MARCH (Membrane-Associated Ring finger (C3HC4)) homolog (marc-6) in Caenorhabditis elegans

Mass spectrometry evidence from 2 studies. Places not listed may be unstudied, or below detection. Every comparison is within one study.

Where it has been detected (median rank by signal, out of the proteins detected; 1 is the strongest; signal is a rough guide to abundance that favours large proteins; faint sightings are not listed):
- whole organism [rank 2900 of 5300 (1 study)]

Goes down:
- whole L1 larvae of Caenorhabditis elegans (wild type N2) | UV-B (60 mJ/cm2, 6 h) vs mock treatment | 1.6× (n=5)
- whole L1 larvae of Caenorhabditis elegans lin-52(n771) mutants | UV-B (60 mJ/cm2, 6 h) vs mock treatment | 2× (n=5)